## PTRH1, peptidyl-tRNA hydrolase 1 homolog (S. cerevisiae) in Sus scrofa [ENSSSCP00000006016]

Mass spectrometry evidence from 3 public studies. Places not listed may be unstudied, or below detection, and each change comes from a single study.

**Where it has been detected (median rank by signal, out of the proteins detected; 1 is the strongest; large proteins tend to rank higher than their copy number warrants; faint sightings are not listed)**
right ventricle | rank 3100 of 5000 (1 study)
left atrium | rank 3300 of 5200 (1 study)
anterior pituitary cells | rank 3900 of 6400 (1 study)
left ventricle | rank 3400 of 5000 (1 study)
right atrium | rank 3600 of 5200 (1 study)
pancreatic ductal organoids | rank 5400 of 8300 (1 study)